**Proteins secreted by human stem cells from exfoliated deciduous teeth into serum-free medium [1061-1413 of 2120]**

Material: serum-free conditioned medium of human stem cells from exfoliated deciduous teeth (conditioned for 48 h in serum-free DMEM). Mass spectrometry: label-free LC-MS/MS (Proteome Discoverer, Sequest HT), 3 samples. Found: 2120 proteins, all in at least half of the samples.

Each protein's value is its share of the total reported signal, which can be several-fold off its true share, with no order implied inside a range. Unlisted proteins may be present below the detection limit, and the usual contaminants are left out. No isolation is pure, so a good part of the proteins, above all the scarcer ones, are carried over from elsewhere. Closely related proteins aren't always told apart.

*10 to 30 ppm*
• 3-ketoacyl-CoA thiolase, mitochondrial (ACAA2)
• Cytosolic acyl coenzyme A thioester hydrolase (ACOT7)
• Disintegrin and metalloproteinase domain-containing protein 15 (ADAM15)
• Disintegrin and metalloproteinase domain-containing protein 17 (ADAM17)
• A disintegrin and metalloproteinase with thrombospondin motifs 12 (ADAMTS12)
• ADP-ribosylhydrolase ARH3 (ADPRS)
• Angiopoietin-related protein 4 (ANGPTL4)
• Apoptosis inhibitor 5 (API5)
• Argininosuccinate lyase (ASL)
• Bleomycin hydrolase (BLMH)
• UPF0696 protein C11orf68 (C11orf68)
• Complement C1r subcomponent-like protein (C1RL)
• Calcium-binding protein 39 (CAB39)
• Cystathionine beta-synthase-like protein (CBSL)
• Chromobox protein homolog 1 (CBX1)
• CD99 antigen (CD99)
• Liver carboxylesterase 1 (CES1)
• Carbohydrate sulfotransferase 14 (CHST14)
• Cold-inducible RNA-binding protein (CIRBP)
• CXADR-like membrane protein (CLMP)
• Collagen alpha-1(X) chain (COL10A1)
• Cytochrome c oxidase subunit 6B1 (COX6B1)
• Cystatin-M (CST6)
• Catenin delta-1 (CTNND1)
• Drebrin-like protein (DBNL)
• Probable ATP-dependent RNA helicase DDX6 (DDX6)
• Density-regulated protein (DENR)
• Disks large homolog 1 (DLG1)
• Dermatopontin (DPT)
• Dynein light chain 2, cytoplasmic (DYNLL2)
• Dynein light chain roadblock-type 1 (DYNLRB1)
• Eukaryotic translation initiation factor 2 subunit 1 (EIF2S1)
• Eukaryotic translation initiation factor 3 subunit D (EIF3D)
• Eukaryotic translation initiation factor 6 (EIF6)
• ELAV-like protein 1 (ELAVL1)
• Endoglin (ENG)
• Exostosin-like 2 (EXTL2)
• Protein NOXP20 (FAM114A1)
• Glutamine amidotransferase-like class 1 domain-containing protein 3B, mitochondrial (GATD3B)
• Glutamine--fructose-6-phosphate aminotransferase [isomerizing] 1 (GFPT1)
• Gamma-glutamylcyclotransferase (GGCT)
• Golgi membrane protein 1 (GOLM1)
• Eukaryotic peptide chain release factor GTP-binding subunit ERF3A (GSPT1)
• Histone H1.5 (H1-5)
• Vigilin (HDLBP)
• Heme-binding protein 1 (HEBP1)
• Heterogeneous nuclear ribonucleoprotein U (HNRNPU)
• Heterogeneous nuclear ribonucleoprotein U-like protein 1 (HNRNPUL1)
• Iduronate 2-sulfatase (IDS)
• Integrin alpha-3 (ITGA3)
• JmjC domain-containing protein 8 (JMJD8)
• Cytosol aminopeptidase (LAP3)
• Layilin (LAYN)
• Endoplasmic reticulum mannosyl-oligosaccharide 1,2-alpha-mannosidase (MAN1B1)
• Epididymis-specific alpha-mannosidase (MAN2B2)
• S-adenosylmethionine synthase isoform type-2 (MAT2A)
• Midasin (MDN1)
• S-methyl-5'-thioadenosine phosphorylase (MTAP)
• MYG1 exonuclease (MYG1)
• Unconventional myosin-Ib (MYO1B)
• Alpha-N-acetylgalactosaminidase (NAGA)
• Nicotinamide phosphoribosyltransferase (NAMPT)
• Nucleosome assembly protein 1-like 4 (NAP1L4)
• Nuclear receptor coactivator 5 (NCOA5)
• Nuclear receptor-binding protein (NRBP1)
• Polyadenylate-binding protein 4 (PABPC4)
• Bifunctional phosphoribosylaminoimidazole carboxylase/phosphoribosylaminoimidazole succinocarboxamide synthetase (PAICS)
• Serine/threonine-protein kinase PAK 2 (PAK2)
• Prefoldin subunit 6 (PFDN6)
• Placenta growth factor (PGF)
• Membrane-associated progesterone receptor component 1 (PGRMC1)
• D-3-phosphoglycerate dehydrogenase (PHGDH)
• Tissue-type plasminogen activator (PLAT)
• Peptidyl-prolyl cis-trans isomerase-like 1 (PPIL1)
• Peptidyl-prolyl cis-trans isomerase-like 3 (PPIL3)
• cAMP-dependent protein kinase catalytic subunit alpha (PRKACA)
• Pregnancy-specific beta-1-glycoprotein 1 (PSG1)
• Pregnancy-specific beta-1-glycoprotein 5 (PSG5)
• 26S proteasome regulatory subunit 4 (PSMC1)
• 26S proteasome regulatory subunit 6B (PSMC4)
• 26S proteasome regulatory subunit 8 (PSMC5)
• 26S proteasome non-ATPase regulatory subunit 2 (PSMD2)
• 26S proteasome non-ATPase regulatory subunit 3 (PSMD3)
• Serine/threonine-protein phosphatase 2A activator (PTPA)
• Ras-related protein Rab-7a (RAB7A)
• Ankycorbin (RAI14)
• Arginine--tRNA ligase, cytoplasmic (RARS1)
• Histone-binding protein RBBP7 (RBBP7)
• Large ribosomal subunit protein eL31 (RPL31)
• Large ribosomal subunit protein eL34 (RPL34)
• Small ribosomal subunit protein eS25 (RPS25)
• Small ribosomal subunit protein eS8 (RPS8)
• Ribosome maturation protein SBDS (SBDS)
• Protein transport protein Sec31A (SEC31A)
• Methanethiol oxidase (SELENBP1)
• Splicing factor 3B subunit 2 (SF3B2)
• Splicing factor 3B subunit 3 (SF3B3)
• Nucleotide exchange factor SIL1 (SIL1)
• Slit homolog 2 protein (SLIT2)
• U1 small nuclear ribonucleoprotein 70 kDa (SNRNP70)
• Small nuclear ribonucleoprotein Sm D1 (SNRPD1)
• Small nuclear ribonucleoprotein E (SNRPE)
• Sorting nexin-3 (SNX3)
• Serine/arginine-rich splicing factor 1 (SRSF1)
• Activated RNA polymerase II transcriptional coactivator p15 (SUB1)
• Protein TFG (TFG)
• Tissue factor pathway inhibitor 2 (TFPI2)
• Thimet oligopeptidase (THOP1)
• 182 kDa tankyrase-1-binding protein (TNKS1BP1)
• Torsin-1B (TOR1B)
• Transcription intermediary factor 1-beta (TRIM28)
• Translin-associated protein X (TSNAX)
• Tubulin beta-4A chain (TUBB4A)
• Thioredoxin domain-containing protein 15 (TXNDC15)
• Ubiquitin-associated protein 2-like (UBAP2L)
• Ubiquitin-conjugating enzyme E2 K (UBE2K)

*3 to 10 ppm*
• Costars family protein ABRACL (ABRACL)
• Cytoplasmic aconitate hydratase (ACO1)
• Aconitate hydratase, mitochondrial (ACO2)
• Disintegrin and metalloproteinase domain-containing protein 19 (ADAM19)
• Alpha-adducin (ADD1)
• Aminoacyl tRNA synthase complex-interacting multifunctional protein 1 (AIMP1)
• GTP:AMP phosphotransferase AK3, mitochondrial (AK3)
• Alkaline phosphatase, tissue-nonspecific isozyme (ALPL)
• Anthrax toxin receptor 1 (ANTXR1)
• ADP-ribosylation factor 1 (ARF1)
• Rho GTPase-activating protein 1 (ARHGAP1)
• Asparagine synthetase [glutamine-hydrolyzing] (ASNS)
• Argininosuccinate synthase (ASS1)
• Sodium/potassium-transporting ATPase subunit alpha-1 (ATP1A1)
• Plasma membrane calcium-transporting ATPase 4 (ATP2B4)
• ATP synthase F(1) complex subunit alpha, mitochondrial (ATP5F1A)
• N-acetyllactosaminide beta-1,3-N-acetylglucosaminyltransferase 2 (B3GNT2)
• Basal cell adhesion molecule (BCAM)
• Branched-chain-amino-acid aminotransferase, cytosolic (BCAT1)
• BH3-interacting domain death agonist (BID)
• Biliverdin reductase A (BLVRA)
• Uncharacterized protein C1orf198 (C1orf198)
• Complement C1q tumor necrosis factor-related protein 5 (C1QTNF5)
• Voltage-dependent calcium channel subunit alpha-2/delta-1 (CACNA2D1)
• Cullin-associated NEDD8-dissociated protein 1 (CAND1)
• Calnexin (CANX)
• Caspase-3 (CASP3)
• Chromobox protein homolog 3 (CBX3)
• CCN family member 3 (CCN3)
• Monocyte differentiation antigen CD14 (CD14)
• Chromodomain-helicase-DNA-binding protein 4 (CHD4)
• Cysteine and histidine-rich domain-containing protein 1 (CHORDC1)
• Carbohydrate sulfotransferase 11 (CHST11)
• Cytoskeleton-associated protein 4 (CKAP4)
• Creatine kinase B-type (CKB)
• CAP-Gly domain-containing linker protein 1 (CLIP1)
• Bis(monoacylglycero)phosphate synthase CLN5 (CLN5)
• CCHC-type zinc finger nucleic acid binding protein (CNBP)
• Collagen alpha-1(IX) chain (COL9A1)
• Coatomer subunit beta (COPB1)
• Copine-1 (CPNE1)
• Copine-9 (CPNE9)
• Carboxypeptidase Z (CPZ)
• Alpha-crystallin B chain (CRYAB)
• Quinone oxidoreductase (CRYZ)
• Cold shock domain-containing protein E1 (CSDE1)
• Cathepsin K (CTSK)
• Deoxycytidylate deaminase (DCTD)
• ATP-dependent RNA helicase DDX1 (DDX1)
• Probable ATP-dependent RNA helicase DDX17 (DDX17)
• Dynamin-2 (DNM2)
• Aspartyl aminopeptidase (DNPEP)
• Dipeptidyl peptidase 2 (DPP7)
• Deoxyuridine 5'-triphosphate nucleotidohydrolase, mitochondrial (DUT)
• Cytoplasmic dynein 1 intermediate chain 2 (DYNC1I2)
• Cytoplasmic dynein 1 light intermediate chain 2 (DYNC1LI2)
• Eukaryotic translation initiation factor 1A, X-chromosomal (EIF1AX)
• Eukaryotic translation initiation factor 2A (EIF2A)
• Eukaryotic translation initiation factor 3 subunit F (EIF3F)
• Eukaryotic translation initiation factor 3 subunit H (EIF3H)
• Eukaryotic translation initiation factor 3 subunit J (EIF3J)
• Eukaryotic translation initiation factor 3 subunit M (EIF3M)
• Eukaryotic initiation factor 4A-II (EIF4A2)
• Eukaryotic translation initiation factor 4 gamma 1 (EIF4G1)
• Elongin-B (ELOB)
• Echinoderm microtubule-associated protein-like 4 (EML4)
• Gamma-enolase (ENO2)
• Enolase-phosphatase E1 (ENOPH1)
• Epidermal growth factor receptor substrate 15-like 1 (EPS15L1)
• Endothelial cell-specific molecule 1 (ESM1)
• Extended synaptotagmin-1 (ESYT1)
• RNA-binding protein EWS (EWSR1)
• Protein FAM107B (FAM107B)
• Prolyl endopeptidase FAP (FAP)
• FERM, ARHGEF and pleckstrin domain-containing protein 1 (FARP1)
• Filamin-binding LIM protein 1 (FBLIM1)
• Four and a half LIM domains protein 3 (FHL3)
• Peptidyl-prolyl cis-trans isomerase FKBP14 (FKBP14)
• Tissue alpha-L-fucosidase (FUCA1)
• Plasma alpha-L-fucosidase (FUCA2)
• Glutamine synthetase (GLUL)
• Guanine nucleotide-binding protein G(I)/G(S)/G(T) subunit beta-2 (GNB2)
• Hydroxyacylglutathione hydrolase, mitochondrial (HAGH)
• Hepatoma-derived growth factor-related protein 3 (HDGFL3)
• Protein HEG homolog 1 (HEG1)
• Hepatocyte growth factor-regulated tyrosine kinase substrate (HGS)
• HLA class I histocompatibility antigen, B alpha chain (HLA-B)
• Porphobilinogen deaminase (HMBS)
• High mobility group protein B2 (HMGB2)
• Non-histone chromosomal protein HMG-14 (HMGN1)
• Immunoglobulin superfamily member 8 (IGSF8)
• Scaffold protein ILK (ILK)
• Inositol monophosphatase 1 (IMPA1)
• Importin-5 (IPO5)
• IST1 homolog (IST1)
• Integrin alpha-4 (ITGA4)
• Integrin beta-5 (ITGB5)
• Jupiter microtubule associated homolog 1 (JPT1)
• KH domain-containing, RNA-binding, signal transduction-associated protein 1 (KHDRBS1)
• Far upstream element-binding protein 2 (KHSRP)
• Kit ligand (KITLG)
• Keratin, type I cytoskeletal 20 (KRT20)
• Kynurenine--oxoglutarate transaminase 3 (KYAT3)
• Low-density lipoprotein receptor-related protein 11 (LRP11)
• Alpha-2-macroglobulin receptor-associated protein (LRPAP1)
• Leucine-rich repeat-containing protein 15 (LRRC15)
• Leucine-rich repeat flightless-interacting protein 1 (LRRFIP1)
• U6 snRNA-associated Sm-like protein LSm6 (LSM6)
• U6 snRNA-associated Sm-like protein LSm8 (LSM8)
• Lymphocyte antigen 96 (LY96)
• Protein LZIC (LZIC)
• Beta-mannosidase (MANBA)
• Microtubule-associated protein RP/EB family member 3 (MAPRE3)
• Methionine adenosyltransferase 2 subunit beta (MAT2B)
• Matrilin-3 (MATN3)
• Multiple epidermal growth factor-like domains protein 8 (MEGF8)
• Matrix metalloproteinase-19 (MMP19)
• Mitochondrial peptide methionine sulfoxide reductase (MSRA)
• c-Myc-binding protein (MYCBP)
• Unconventional myosin-Ic (MYO1C)
• Alpha-N-acetylglucosaminidase (NAGLU)
• N-acetylneuraminate-9-phosphate synthase (NANS)
• Alpha-soluble NSF attachment protein (NAPA)
• Neural cell adhesion molecule 1 (NCAM1)
• Sialidase-1 (NEU1)
• Nardilysin (NRDC)
• Pro-neuregulin-1, membrane-bound isoform (NRG1)
• Neuropilin-2 (NRP2)
• NSFL1 cofactor p47 (NSFL1C)
• Oncostatin-M-specific receptor subunit beta (OSMR)
• Osteoclast-stimulating factor 1 (OSTF1)
• Prolyl 4-hydroxylase subunit alpha-2 (P4HA2)
• Protein kinase C and casein kinase substrate in neurons protein 2 (PACSIN2)
• Protein PBDC1 (PBDC1)
• Protocadherin-1 (PCDH1)
• Protocadherin gamma-A11 (PCDHGA11)
• PDZ and LIM domain protein 2 (PDLIM2)
• PDZ and LIM domain protein 4 (PDLIM4)
• Proenkephalin-A (PENK)
• Prefoldin subunit 4 (PFDN4)
• Prefoldin subunit 5 (PFDN5)
• ATP-dependent 6-phosphofructokinase, platelet type (PFKP)
• Pleckstrin (PLEK)
• Inorganic pyrophosphatase (PPA1)
• Peptidyl-prolyl cis-trans isomerase F, mitochondrial (PPIF)
• Protein phosphatase 1G (PPM1G)
• Serine/threonine-protein phosphatase PP1-alpha catalytic subunit (PPP1CA)
• Protein phosphatase 1 regulatory subunit 12A (PPP1R12A)
• Serine/threonine-protein phosphatase 2A catalytic subunit alpha isoform (PPP2CA)
• Protein phosphatase 3 catalytic subunit alpha (PPP3CA)
• 26S proteasome non-ATPase regulatory subunit 1 (PSMD1)
• 26S proteasome non-ATPase regulatory subunit 12 (PSMD12)
• 26S proteasome non-ATPase regulatory subunit 13 (PSMD13)
• 26S proteasome non-ATPase regulatory subunit 6 (PSMD6)
• Phosphoserine phosphatase (PSPH)
• Prostaglandin E synthase 3 (PTGES3)
• Prothymosin alpha (PTMA)
• Pleiotrophin (PTN)
• Receptor-type tyrosine-protein phosphatase F (PTPRF)
• Receptor-type tyrosine-protein phosphatase mu (PTPRM)
• Pseudouridine-5'-phosphatase (PUDP)
• Transcriptional regulator protein Pur-beta (PURB)
• Glutamine--tRNA ligase (QARS1)
• Ran GTPase-activating protein 1 (RANGAP1)
• Retinoic acid receptor responder protein 2 (RARRES2)
• Reticulocalbin-2 (RCN2)
• Roundabout homolog 1 (ROBO1)
• Ribulose-phosphate 3-epimerase (RPE)
• Large ribosomal subunit protein eL14 (RPL14)
• Large ribosomal subunit protein eL15 (RPL15)
• Large ribosomal subunit protein uL22 (RPL17)
• Large ribosomal subunit protein eL24 (RPL24)
• Large ribosomal subunit protein uL3 (RPL3)
• Large ribosomal subunit protein eL30 (RPL30)
• Large ribosomal subunit protein uL4 (RPL4)
• Large ribosomal subunit protein eL6 (RPL6)
• Large ribosomal subunit protein uL30 (RPL7)
• Large ribosomal subunit protein uL6 (RPL9)
• Small ribosomal subunit protein eS19 (RPS19)
• Small ribosomal subunit protein uS10 (RPS20)
• Small ribosomal subunit protein eS6 (RPS6)
• Small ribosomal subunit protein eS7 (RPS7)
• Reticulon-4 (RTN4)
• Protein S100-A16 (S100A16)
• Syndecan-4 (SDC4)
• Vesicle-trafficking protein SEC22b (SEC22B)
• Selenide, water dikinase 1 (SEPHS1)
• Small EDRK-rich factor 2 (SERF2)
• Epsilon-sarcoglycan (SGCE)
• Small acidic protein (SMAP)
• SWI/SNF complex subunit SMARCC2 (SMARCC2)
• Sphingomyelin phosphodiesterase (SMPD1)
• Sorting nexin-18 (SNX18)
• Sorting nexin-6 (SNX6)
• Sorting nexin-9 (SNX9)
• Superoxide dismutase [Mn], mitochondrial (SOD2)
• Vinexin (SORBS3)
• SPATS2-like protein (SPATS2L)
• Spermidine synthase (SRM)
• Signal recognition particle 9 kDa protein (SRP9)
• Serine/arginine-rich splicing factor 2 (SRSF2)
• Serine/arginine-rich splicing factor 3 (SRSF3)
• Serine/arginine-rich splicing factor 6 (SRSF6)
• Serine/arginine-rich splicing factor 7 (SRSF7)
• Stanniocalcin-1 (STC1)
• Stomatin (STOM)
• Small ubiquitin-related modifier 2 (SUMO2)
• Switch-associated protein 70 (SWAP70)
• Transferrin receptor protein 1 (TFRC)
• Transforming growth factor beta receptor type 3 (TGFBR3)
• Thrombospondin-4 (THBS4)
• Thrombospondin type-1 domain-containing protein 4 (THSD4)
• Metalloproteinase inhibitor 3 (TIMP3)
• Tight junction protein 1 (TJP1)
• Lamina-associated polypeptide 2, isoforms beta/gamma (TMPO)
• Tumor necrosis factor ligand superfamily member 15 (TNFSF15)
• Transportin-1 (TNPO1)
• Tensin-1 (TNS1)
• TOM1-like protein 2 (TOM1L2)
• Nucleoprotein TPR (TPR)
• Protein-tyrosine sulfotransferase 1 (TPST1)
• Cdc42-interacting protein 4 (TRIP10)
• Thyroid receptor-interacting protein 6 (TRIP6)
• Tubulin alpha-4A chain (TUBA4A)
• Tubulin beta-2A chain (TUBB2A)
• Tubulin beta-3 chain (TUBB3)
• SUMO-activating enzyme subunit 2 (UBA2)
• NEDD8-activating enzyme E1 catalytic subunit (UBA3)
• Ubiquitin carboxyl-terminal hydrolase isozyme L3 (UCHL3)
• Uroporphyrinogen decarboxylase (UROD)
• Ubiquitin carboxyl-terminal hydrolase 7 (USP7)
• Prefoldin subunit 3 (VBP1)
• Vacuolar protein sorting-associated protein 29 (VPS29)
• Vacuolar protein sorting-associated protein VTA1 homolog (VTA1)
• Actin-binding protein WASF2 (WASF2)
• Synaptobrevin homolog YKT6 (YKT6)
• BUB3-interacting and GLEBS motif-containing protein ZNF207 (ZNF207)